PC O-16:0_22:1

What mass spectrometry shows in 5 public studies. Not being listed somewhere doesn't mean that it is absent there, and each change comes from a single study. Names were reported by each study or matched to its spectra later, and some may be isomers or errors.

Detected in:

• PANC-1 cells (Homo sapiens): 2 studies
• 1771 cells (Canis lupus familiaris): 1 study
• Abram cells (Canis lupus familiaris): 1 study
• Angus cells (Canis lupus familiaris): 1 study
• Bliley cells (Canis lupus familiaris): 1 study
• C2 cells (Canis lupus familiaris): 1 study
• CML10C2 cells (Canis lupus familiaris): 1 study
• CML6M cells (Canis lupus familiaris): 1 study
• CMT12 cells (Canis lupus familiaris): 1 study
• CMT27 cells (Canis lupus familiaris): 1 study
• CTAC cells (Canis lupus familiaris): 1 study
• Cindy-HSA cells (Canis lupus familiaris): 1 study
• D17 cells (Canis lupus familiaris): 1 study
• DH82 cells (Canis lupus familiaris): 1 study
• Den-HSA cells (Canis lupus familiaris): 1 study
• Gracie cells (Canis lupus familiaris): 1 study
• HMPOS cells (Canis lupus familiaris): 1 study
• Jones cells (Canis lupus familiaris): 1 study
• McKinley cells (Canis lupus familiaris): 1 study
• Nike cells (Canis lupus familiaris): 1 study
• OS24 cells (Canis lupus familiaris): 1 study
• OSA8 cells (Canis lupus familiaris): 1 study
• PARKS cells (Canis lupus familiaris): 1 study
• SB cells (Canis lupus familiaris): 1 study
• STSA-1 cells (Canis lupus familiaris): 1 study
• Tyler1 cells (Canis lupus familiaris): 1 study
• Tyler2 cells (Canis lupus familiaris): 1 study
• Yamane cells (Canis lupus familiaris): 1 study
• HEK293 cells (Homo sapiens): 1 study
• A549 cells (Homo sapiens): 1 study
• A549 cells (Homo sapiens with Rickettsia parkeri): 1 study
• MIA PaCa-2 cells (Homo sapiens): 1 study